Canis lupus LMAN1 – Lectin, mannose binding 1

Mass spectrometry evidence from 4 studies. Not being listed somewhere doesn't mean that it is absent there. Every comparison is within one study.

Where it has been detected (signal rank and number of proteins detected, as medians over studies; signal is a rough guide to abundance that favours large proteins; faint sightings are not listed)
  endothelial colony-forming cells — #1400 of 7200 (1 study)
  mammary tumor — #750 of 2000 (1 study)

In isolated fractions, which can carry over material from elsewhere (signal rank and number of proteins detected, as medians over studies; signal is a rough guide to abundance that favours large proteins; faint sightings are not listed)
  jejunum, mucus — #920 of 3500 (1 study)

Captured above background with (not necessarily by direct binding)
  OSBP-TurboID vs wild-type cells without TurboID, in streptavidin pull-downs from canine MDCK cells stably expressing OSBP-TurboID-HA vs streptavidin pull-downs from wild-type canine MDCK cells without TurboID: quantified only in DMSO (n=3)